**Htra1 Serine protease HTRA1 in Rattus norvegicus [Q9QZK5]**

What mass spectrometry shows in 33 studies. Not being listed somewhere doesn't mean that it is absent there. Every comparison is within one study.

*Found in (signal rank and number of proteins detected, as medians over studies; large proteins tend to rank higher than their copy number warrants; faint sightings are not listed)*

bone marrow mesenchymal stromal cells: rank 200 of 7300 (1 study)
primitive heart tube: rank 360 of 7100 (1 study)
atrial cardiomyocytes: rank 370 of 4400 (1 study)
C6 cells: rank 240 of 1100 (2 studies, 120 to 360)
cardiac fibroblasts: rank 500 of 2800 (1 study)
cardiomyocytes: rank 770 of 3500 (4 studies, 460 to 920)
cardiomyocyte-neuron co-culture: rank 1000 of 2500 (1 study)
urine: rank 940 of 1900 (1 study)
biotube graft: rank 930 of 1600 (1 study)
PC12 cells: rank 1900 of 3600 (1 study)
heart primordium: rank 2700 of 7200 (1 study)
kidney: rank 3500 of 7600 (2 studies, 2800 to 4200)
oligodendrocyte precursor cells: rank 2400 of 3400 (1 study)
frontal cortex: rank 3400 of 6700 (1 study)
glomerulus: rank 3300 of 6200 (1 study)
cerebellar white matter: rank 3100 of 4900 (1 study)
heart: rank 3300 of 5300 (2 studies, 2700 to 3800)
trigeminal ganglion: rank 3200 of 4800 (1 study)
hippocampus: rank 4600 of 8000 (3 studies, 3900 to 5500)

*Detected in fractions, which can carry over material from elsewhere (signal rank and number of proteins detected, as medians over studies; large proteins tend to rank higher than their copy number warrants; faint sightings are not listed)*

C6 cells, culture medium: rank 18 of 630 (1 study)
C6 cells, extracellular vesicles: rank 11 of 140 (1 study)
L6 myoblasts, membranes: rank 600 of 6200 (1 study)

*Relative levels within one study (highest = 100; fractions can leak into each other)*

microvascular fragment spheroids 100, angiotumoroids 47, tumor cell spheroids 39

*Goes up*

right cerebral cortex of adult rats | MCAO with 7 days reperfusion vs sham | 3.3x (n=4)
rat H9c2 myoblast cells | nanoceria vs untreated | 5.1x (n=3)
membrane-enriched fraction of rat L6 myoblast cell line differentiated into myotubes | 7-day myotubes vs undifferentiated myoblasts | 1.6x (n=3)
neonatal rat ventricular myocytes in culture | Tbx18 transduction vs GFP transduction | 1.5x (n=5)
primary oligodendrocyte precursor cells from neonatal rat cortex, differentiated in culture | 6 days of differentiation vs undifferentiated | 6.1x (n=2)
primary oligodendrocyte precursor cells from neonatal rat cortex, differentiated in culture | 9 days of differentiation vs undifferentiated | 13x (n=2)
primary cells from DMBA-induced mammary tumours of female Wistar rats, expanded in culture | 3D spheroid culture vs 2D monolayer culture | 6x (n=5)
spinal cord of adult Sprague-Dawley rats | cryoapplication spinal cord injury site vs intact (15 h) | 2.3x (n=2)

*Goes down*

angiotumoroids of primary rat breast tumor cells co-cultured with adipose-derived microvascular fragments in low-attachment culture vs spheroids of rat adipose-derived microvascular fragments grown in low-attachment culture | angiotumoroid (tumor cells plus microvascular fragments) vs microvascular fragment spheroid | 2x (n=4)
rat primary oligodendrocyte precursor cells differentiated into oligodendrocytes in culture for 72 h after siRNA electroporation | Fbxw7 siRNA knockdown vs non-targeting control siRNA | 1.7x (n=5)

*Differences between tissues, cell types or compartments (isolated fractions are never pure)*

Rattus norvegicus | C6 glioma cells vs astrocytes | quantified only in C6 glioma (n=11)
Rattus norvegicus | cardiac fibroblasts vs cardiomyocytes | 1.9x higher (n=3)
femoral bone tissue of rats | defect callus with scaffold vs contralateral bone, non-diabetic rats, 21 days | 1.6x lower (n=4)
femoral bone tissue of rats | defect callus with scaffold vs contralateral bone, diabetic rats, 21 days | 1.4x lower (n=4)
Rattus norvegicus | tubules vs glomeruli, after ex vivo perifusion | 6.6x lower (n=3)